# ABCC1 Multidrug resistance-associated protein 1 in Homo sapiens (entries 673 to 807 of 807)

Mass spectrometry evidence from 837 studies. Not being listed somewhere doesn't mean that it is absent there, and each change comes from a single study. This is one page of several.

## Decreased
  human K029A melanoma cells | chronic BRAF-inhibitor resistant vs parental, both DMSO-treated | 1.9x (n=3)
  fresh-frozen tumour tissue from patients with liver or bile duct cancers | hepatocellular carcinoma vs intrahepatic cholangiocarcinoma on normal liver | 2x (n=6)
  human LNCaP prostate cancer cells grown as 3D organoids in matrix | apalutamide-resistant vs parental | 1.7x (n=4)
  membrane proteins from human lung adenocarcinoma cell lines | CL1-5 cell line vs CL1-0 cell line | 1.9x (n=3)
  human MRC-5 lung fibroblast cells | baicalein vs control, both stimulated with TGF-β1 | 1.9x (n=3)
  primary human myotubes differentiated in culture from skeletal muscle myoblasts in serum-free medium | IGF1 supplementation vs none, day 9 of differentiation | 1.6x (n=4)
  primary human myotubes differentiated in culture from skeletal muscle myoblasts in serum-free medium | IGF1 supplementation vs none, day 10 of differentiation | 1.8x (n=4)
  primary human myotubes differentiated in culture from skeletal muscle myoblasts in serum-free medium | day 10 vs day 1 of differentiation, with IGF1 | 2x (n=4)
  human NCI-H510 small cell lung cancer cells with doxycycline-inducible ONECUT2 | ONECUT2 induction with doxycycline vs uninduced | 1.6x (n=4)
  orthotopic tumours from human LNCaP prostate cancer cells grown in the prostate of male nude mice | castration-resistant LNCaP-AI vs hormone-naive LNCaP tumours | 4.5x (n=3)
  human ReNcell neural stem cells differentiated into neurons | day 18 vs day 0 of neuronal induction, 2D culture | 1.6x (n=2)
  human induced pluripotent stem cell-derived retinal pigment epithelium monolayers | 48 h after enzymatic dissociation vs undissociated monolayer | 1.4x (n=3)
  human RPE1 cells arrested in G1 with palbociclib | enlarged cells vs contact-inhibited cells, both in palbociclib for 6 days | 1.3x (n=3)
  in vitro differentiated human SGBS adipocytes | rosiglitazone vs DMSO (4 days) | 1.6x (n=4)
  in vitro differentiated human SGBS adipocytes | 10 µM TBBPS vs DMSO (4 days) | 1.6x (n=4)
  in vitro differentiated human SGBS adipocytes | rosiglitazone vs DMSO (8 days) | 2x (n=3)
  in vitro differentiated human SGBS adipocytes | 10 µM TBBPS vs DMSO (8 days) | 1.7x (n=4)
  in vitro differentiated human SGBS adipocytes | 10 µM TCBPS vs DMSO (8 days) | 1.8x (n=4)
  human SKOV3-IP1 ovarian cancer cells | 500 nM decitabine vs untreated | 1.6x (n=3)
  trophoblast organoids derived from human trophoblast stem cells | BAP1 overexpression vs control | 1.9x (n=3)
  chromatin fraction of human U2OS cells | H2O2 (60 min) vs untreated | quantified only in untreated (n=4)
  tissue-engineered human veins | reconditioning with whole blood vs decellularized | 1.3x (n=15)

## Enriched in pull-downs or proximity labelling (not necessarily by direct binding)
  anti-HA pull-downs from human A549 cells constitutively expressing HA-tagged proteins | HA-ATL3 pull-down vs HA tag alone, mock-infected | 5.7x (n=4)
  anti-HA pull-downs from human A549 cells constitutively expressing HA-tagged proteins | HA-calnexin pull-down vs HA tag alone, mock-infected | 160x (n=4)
  anti-HA pull-downs from human A549 cells constitutively expressing HA-tagged proteins | HA-ATL3 pull-down vs HA tag alone, dengue virus 2 infected | 6.9x (n=4)
  anti-HA pull-downs from human A549 cells expressing HA-tagged viral proteins | HA-SARS-CoV-2 ORF3 pull-down vs control pull-down | 7.2x (n=4)
  anti-HA pull-downs from human A549 cells expressing HA-tagged viral proteins | HA-SARS-CoV-2 NSP6 pull-down vs control pull-down | 16x (n=4)
  anti-V5 pull-downs from human A549 cells expressing doxycycline-induced V5-tagged proteins | V5-FFAR2 pull-down vs V5-EGFP pull-down, both after IFNα | quantified only in FFAR2 IFN (n=3)
  streptavidin pull-downs of biotinylated proteins from CD9-knockout human A549 lung epithelial cells | CD9-TurboID vs cytosolic TurboID, 30 min biotin | 16x (n=3)
  streptavidin pull-downs of biotinylated proteins from CD9-knockout human A549 lung epithelial cells | CD9-TurboID vs cytosolic TurboID, 60 min biotin | 30x (n=3)
  streptavidin pull-downs of biotinylated proteins from CD9-knockout human A549 lung epithelial cells | CD9-TurboID vs cytosolic TurboID, 240 min biotin | 25x (n=3)
  streptavidin pull-downs from human cells expressing MyrPalm-BirA* | biotin vs no biotin in MyrPalm-BirA* cells | quantified only in MyrPalm plus biotin (n=4)
  streptavidin pull-downs from human cells expressing MyrPalm-BirA* vs streptavidin pull-downs from human cells expressing BirA* | MyrPalm-BirA* with biotin vs non-targeted BirA* | quantified only in MyrPalm plus biotin (n=3)
  streptavidin pull-downs from sucrose-gradient fractions of human cells expressing MyrPalm-BirA* | biotin vs no biotin in MyrPalm-BirA* cells | quantified only in MyrPalm plus biotin (n=3)
  streptavidin pull-downs from sucrose-gradient fractions of human cells expressing MyrPalm-BirA* vs streptavidin pull-downs from sucrose-gradient fractions of human cells expressing BirA* | MyrPalm-BirA* with biotin vs non-targeted BirA* | quantified only in MyrPalm plus biotin (n=2)
  neutravidin pull-downs of clicked probe-labeled proteins from human epithelial cancer cells | x-alk-IAA probe with UV vs DMSO vehicle | quantified only in x-alk-IAA UV (n=4)
  neutravidin pull-downs of clicked probe-labeled proteins from human epithelial cancer cells | x-alk-IAA probe with UV vs without UV | 2.6x (n=4)
  anti-FLAG pull-downs from human HaCaT keratinocytes expressing FLAG-tagged dengue virus envelope protein | wild-type envelope pull-down vs control pull-down | 4.9x (n=3)
  anti-FLAG pull-downs from human HaCaT keratinocytes expressing FLAG-tagged dengue virus envelope protein | E273T envelope pull-down vs control pull-down | 7x (n=3)
  streptavidin pull-downs from human Flp-In T-REx HEK293 cells expressing BirA* fusion proteins, treated with tetracycline and biotin | EPHB6-BirA*-FLAG pull-down vs YFP-BirA*-FLAG control | quantified only in EPHB6 bait (n=3)
  Strep-Tactin pull-downs from human HEK293 Jump-In cells expressing Strep-HA tagged bait | SLC6A8 wild-type pull-down vs GFP alone | quantified only in SLC6A8 WT (n=2)
  pull-downs from ABCC4-knockout HEK293 cells | Avi-tagged ABCC4 pull-down vs knockout cells without tagged ABCC4, DMSO-treated | quantified only in ABCC4 DMSO (n=2)
  cell surface of human 293T cells | biotinylated glycoproteins vs non-biotinylated background, parental cells | 53x (n=4)
  cell surface of human 293T cells | biotinylated glycoproteins vs non-biotinylated background, TECPR2 mutant cells | 140x (n=4)
  anti-GFP BiCAP pull-downs from human HEK293T cells co-expressing V1 and V2 constructs | FAM134B BiCAP pull-down vs control vector pull-down | 2.1x (n=3)
  streptavidin pull-downs from human HEK293 T-REx cells expressing BirA*-FLAG fusions, induced with tetracycline and treated with biotin | EPHA2-BirA*-FLAG BioID vs YFP-BirA*-FLAG control | quantified only in EPHA2 BioID (n=3)
  anti-HA pull-downs from human HT29 colorectal cancer cells with doxycycline-induced transgene | POU5F1B-HA pull-down vs GFP control | 2.6x (n=3)
  GFP-Trap pull-downs from lentivirally transduced human HUVECs | mEGFP-SEC22B pull-down vs mEGFP alone pull-down | quantified only in SEC22B-GFP (n=3)
  probe-labelled proteins enriched by NeutrAvidin pull-down from human Jurkat cells | probe XO44 (2 µM, 1 h) vs DMSO | 4.7x (n=3)
  probe-labelled proteins enriched by NeutrAvidin pull-down from human Jurkat cells | probe 5a (2 µM, 1 h) vs DMSO | 6.2x (n=3)
  probe-labelled proteins enriched by NeutrAvidin pull-down from human Jurkat cells | probe 5b (2 µM, 1 h) vs DMSO | 4.3x (n=3)
  probe-labelled proteins enriched by NeutrAvidin pull-down from human Jurkat cells | probe 5c (2 µM, 1 h) vs DMSO | 4.7x (n=3); this study has 2 more such comparisons
  streptavidin pull-downs of biotinylated proteins from human Jurkat T cells | Kv1.3-TurboID fusion pull-down vs non-TurboID control pull-down | quantified only in Kv1.3-TurboID (n=3)
  anti-FLAG pull-downs from human MDA-MB-231 cells | Flag-UBL3 pull-down vs Flag empty vector | 30x (n=3)
  anti-galectin-9 immunoprecipitates from human monocyte-derived dendritic cells vs anti-IgG isotype control immunoprecipitates from human monocyte-derived dendritic cells | galectin-9 IP vs isotype IgG IP | quantified only in Gal9 IP (n=3)
  streptavidin pull-downs from patient-derived glioblastoma culture U3017MG | surface-biotinylated capture vs control capture, hypoxia | 5.7x (n=3)
  streptavidin pull-downs from human RPE1 cells | XO44 probe vs DMSO without probe | quantified only in RPE1 XO44 (n=2)
  biotin-azide Neutravidin pull-downs of photo-crosslinked probe-labelled proteins from human SJSA-1 cells | OB-b3 probe (1 µM) vs null probe (20 µM) | 3x (n=4)
  streptavidin-type (NeutrAvidin) enrichment of probe-labelled proteins from human SJSA-1 cells | OB-b3 probe vs parent compound OB-b alone | quantified only in probe (n=4)
  anti-FLAG pull-downs from human SW620 colon cancer cells | Flag-Tet2CD pull-down vs empty vector pull-down | quantified only in SW620 Tet2CD (n=3, technical repeats)
  anti-Flag pull-downs from human SW620 colorectal cancer cells | SLAP-Flag pull-down vs control pull-down | 3.4x (n=3)
  anti-GFP pull-downs from human U2OS cells | GFP-FAM134B pull-down vs GFP alone | quantified only in FAM134B DMSO (n=3)
  streptavidin pull-downs from human U87MG glioma cells | surface-biotinylated capture vs control capture, normoxia | quantified only in Surface normoxia (n=3)
  streptavidin pull-downs from human U87MG glioma cells | surface-biotinylated capture vs control capture, hypoxia | quantified only in Surface hypoxia (n=3)
  streptavidin pull-downs from human U87MG glioma cells | endocytosed biotinylated capture vs control capture, normoxia | quantified only in Endocytosed normoxia (n=3)
  streptavidin pull-downs from human U87MG glioma cells | endocytosed biotinylated capture vs control capture, hypoxia | quantified only in Endocytosed hypoxia (n=3)
  anti-Cav-1 pull-downs from human XG-21 myeloma cells vs anti-IgG isotype control pull-downs from human XG-21 myeloma cells | Cav-1 pull-down vs IgG isotype control pull-down | quantified only in Cav-1 IP (n=5)

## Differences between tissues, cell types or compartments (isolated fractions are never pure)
  Homo sapiens CD4+ T cells | membrane/organelle fraction vs cytosol, resting cells | 3.7x higher (n=3)
  conditioned medium of human DiFi colorectal cancer cells grown in a 3D hollow-fiber bioreactor | heavy EVs vs small EVs | quantified only in Small EVs (n=4)
  conditioned medium of human DiFi colorectal cancer cells grown in a 3D hollow-fiber bioreactor | non-vesicular fraction vs small EVs | quantified only in Small EVs (n=4)
  Homo sapiens | fibroblasts vs iPSCs | 2.9x higher (n=3)
  Homo sapiens | foreskin fibroblasts vs H9 embryonic stem cells | 1.7x higher (n=3)
  Homo sapiens | foreskin fibroblasts vs HS980 embryonic stem cells | 1.9x higher (n=3)
  Homo sapiens foreskin fibroblasts | nuclear vs cytoplasmic fraction, mock-infected | 4.9x higher (n=3)
  Homo sapiens HBMEC/ciB cells | plasma membrane vs crude membrane in HBMEC/ciB cells | 2.1x higher (n=3)
  Homo sapiens hCMEC/D3 cells | plasma membrane vs crude membrane in hCMEC/D3 cells | 2.1x higher (n=3)
  Homo sapiens | HCT116 vs HCT15 cells, both with BSA vehicle | 1.6x higher (n=6)
  Homo sapiens | hepatic stellate cells vs hepatocytes | 9.5x higher (n=3)
  Homo sapiens | HepG2 cells vs PH5CH hepatocytes | 2x higher (n=3)
  extracellular vesicles from conditioned medium of human Jurkat cells | 30,000 g pellet vs 10,000 g pellet | 1.7x higher (n=3)
  extracellular vesicles from conditioned medium of human Jurkat cells | 100,000 g pellet vs 10,000 g pellet | 1.7x higher (n=3)
  Homo sapiens | KURAMOCHI vs OVSAHO cells | 1.6x higher (n=6)
  Homo sapiens | KURAMOCHI vs CAOV3 cells | 2.4x higher (n=6)
  extracellular vesicles from human MDA-MB-231 breast cancer cells | MoVes vs small EVs | 2.5x higher (n=3)
  human neural stem cells | nucleus vs whole cell input | 2.2x higher (n=4)
  human neural stem cells | nucleus vs cytosol | 3.3x higher (n=4)
  Homo sapiens | RKO cells vs iPSCs | 1.9x higher (n=3)
  Homo sapiens | SCC-25 cells vs HSC-6 cells | 2.2x higher (n=3)
  human SW480 colorectal cancer cells | large extracellular vesicles vs cell lysate | quantified only in SW480 lEV (n=3)
  human SW620 colorectal cancer cells | small extracellular vesicles vs cell lysate | quantified only in SW620 sEV (n=3)
  human SW620 colorectal cancer cells | small membrane-bound remnants vs cell lysate | quantified only in SW620 sMB-R (n=3)
  Homo sapiens | fibroblast-like synoviocytes vs mesenchymal stromal cells | 1.6x higher (n=5)
  Homo sapiens trophectoderm stem cells | extracellular vesicles vs whole cell lysate | 41x higher (n=6)

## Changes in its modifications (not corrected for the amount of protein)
  K280 ubiquitination (GlyGly-Lys) (P33527): human A549-ACE2 cells | SARS-CoV-2 infection (24 h) vs mock | 1.8x higher (n=4)
  S915 phosphorylation (P33527): washed blood platelets from healthy adult volunteers | CRP-XL (10 µg/ml, 5 min) vs resting | 1.8x lower (n=5)
  S915 phosphorylation (P33527): human BT-474 cells | 10% serum (10 min) vs untreated | 1.7x lower (n=4)
  S915 phosphorylation (P33527): human ML-1 cells | 10% serum (10 min) vs untreated | 1.5x higher (n=4)
  S915 phosphorylation (P33527): human RPE-1 retinal pigment epithelial cells | DYRK1A(WT)-SFB overexpression vs parental | 1.5x higher (n=4)
  S915 phosphorylation (P33527): human RPE-1 retinal pigment epithelial cells | kinase-dead DYRK1A(K188R)-SFB vs wild-type DYRK1A-SFB overexpression | 1.7x lower (n=4)
  S916 phosphorylation (P33527): human BL-2 Burkitt lymphoma cells | 30 min anti-IgM stimulation vs unstimulated, both with DMSO solvent | 1.3x lower (n=2)
  S916 phosphorylation (P33527): human RPE-1 retinal pigment epithelial cells | DYRK1A(WT)-SFB overexpression vs parental | 1.5x higher (n=4)
  S916 phosphorylation (P33527): human RPE-1 retinal pigment epithelial cells | kinase-dead DYRK1A(K188R)-SFB vs wild-type DYRK1A-SFB overexpression | 1.7x lower (n=4)
  S917 phosphorylation (P33527): human RPE1 epithelial cells | DYRK1B-SFB overexpression (doxycycline, 36 h) vs DYRK1B control line | 1.3x lower (n=2)
  S918 phosphorylation (P33527): human ACHN kidney cancer cells with RICTOR shRNA vs human ACHN kidney cancer cells with scrambled shRNA | RICTOR shRNA vs scrambled shRNA, both not irradiated | 2.9x higher (n=4)
  S918 phosphorylation (P33527): human RPE-1 retinal pigment epithelial cells | DYRK1A(WT)-SFB overexpression vs parental | 1.5x higher (n=4)
  S918 phosphorylation (P33527): human RPE-1 retinal pigment epithelial cells | kinase-dead DYRK1A(K188R)-SFB vs wild-type DYRK1A-SFB overexpression | 1.7x lower (n=4)
  S918 phosphorylation (P33527): human SW837 colorectal cancer cells | MRTX1257 (72 h) vs DMSO | 2.1x higher (n=4)
  S919 phosphorylation (P33527): human BL-2 Burkitt lymphoma cells | 30 min anti-IgM stimulation vs unstimulated, both with DMSO solvent | 1.7x lower (n=2)
  S919 phosphorylation (P33527): human DLD-1 cells | 10% serum (10 min) vs untreated | 2.1x lower (n=4)
  S919 phosphorylation (P33527): human Jurkat T cells | activation for 18 h vs unstimulated | 3.9x lower (n=3)
  S919 phosphorylation (P33527): human OVCAR5 ovarian cancer cells | cisplatin for 24 h vs untreated, V5 control cells | 2x lower (n=4)
  S919 phosphorylation (P33527): human OVCAR5 ovarian cancer cells | cisplatin for 24 h vs untreated, V5-CT45 cells | 1.8x lower (n=4)
  S919 phosphorylation (P33527): human RPE1 epithelial cells | DYRK1B-SFB overexpression (doxycycline, 36 h) vs DYRK1B control line | 2x lower (n=2)
  S919 phosphorylation (P33527): human RPE-1 retinal pigment epithelial cells | kinase-dead DYRK1A(K188R)-SFB vs wild-type DYRK1A-SFB overexpression | 1.7x lower (n=4)
  S919 phosphorylation (P33527): human SW-480 colorectal adenocarcinoma cells | LB-100 (4 µM, 12 h) vs untreated | quantified only in untreated (n=4)
  S921 phosphorylation (P33527): human BL-2 Burkitt lymphoma cells | 30 min anti-IgM stimulation vs unstimulated, both with DMSO solvent | 1.6x lower (n=2)
  S921 phosphorylation (P33527): human cardiac myocytes (HCM) in culture | 10% serum (10 min) vs untreated | 2.2x lower (n=4)
  S921 phosphorylation (P33527): human DLD-1 cells | 10% serum (10 min) vs untreated | 26x lower (n=4)
  S921 phosphorylation (P33527): human ML-1 cells | 10% serum (10 min) vs untreated | 1.7x lower (n=4)
  S921 phosphorylation (P33527): human PC3 prostate cancer cells | 10 µM KBU2046 (4 h) vs vehicle | 1.5x lower (n=3)
  S921 phosphorylation (P33527): human RPE-1 retinal pigment epithelial cells | DYRK1A(WT)-SFB overexpression vs parental | 1.4x higher (n=4)
  S921 phosphorylation (P33527): human RPE-1 retinal pigment epithelial cells | kinase-dead DYRK1A(K188R)-SFB vs wild-type DYRK1A-SFB overexpression | 1.6x lower (n=4)
  S921 phosphorylation (P33527): human U251 glioblastoma cells | 10 µM ALGERNON (72 h) vs untreated | 1.8x lower (n=4)
  S930 phosphorylation (P33527): washed blood platelets from healthy adult volunteers | CRP-XL (10 µg/ml, 5 min) vs resting | 1.3x lower (n=5)
  S930 phosphorylation (P33527): human coronary artery endothelial cells in culture | VEGFA (15 min) vs untreated | 1.7x lower (n=4)
  S930 phosphorylation (P33527): human foreskin fibroblast HFF-1 cells | monkeypox virus infection (24 h) vs mock | quantified only in MPXV 24 h (n=5)
  S930 phosphorylation (P33527): human retinal pigment epithelial cells | okadaic acid vs untreated | 1.6x lower (n=3)
  S930 phosphorylation (P33527): human RPE-1 retinal pigment epithelial cells | kinase-dead DYRK1A(K188R)-SFB vs wild-type DYRK1A-SFB overexpression | 1.5x lower (n=4)
  S930 phosphorylation (P33527): differentiated human SGBS adipocytes at day 12 | 2 µM rosiglitazone vs solvent control | 14x lower (n=4)
  S930 phosphorylation (P33527): differentiated human SGBS adipocytes at day 12 vs human SGBS preadipocytes | differentiated adipocytes (solvent) vs preadipocytes | 5.2x higher (n=4)
  S930 phosphorylation (P33527): human SW-480 colorectal adenocarcinoma cells | LB-100 (4 µM, 12 h) vs untreated | 1.7x lower (n=4)
  S930 phosphorylation (P33527): human SW837 colorectal cancer cells | MRTX1257 (72 h) vs DMSO | 1.6x lower (n=4)
  T931 phosphorylation (P33527): human HEL erythroleukemia cells carrying JAK2 V617F | YBX1 shRNA knockdown vs non-targeting shRNA | 33x higher (n=4)
  T931 phosphorylation (P33527): human PANC-1 pancreatic carcinoma cells | vvDD-IL2 vaccinia virus infection vs mock | 1.5x lower (n=4)
  Y920 phosphorylation (P33527): human SU-DHL-4 cells | additional 10% serum (10 min) vs untreated | 25x higher (n=4)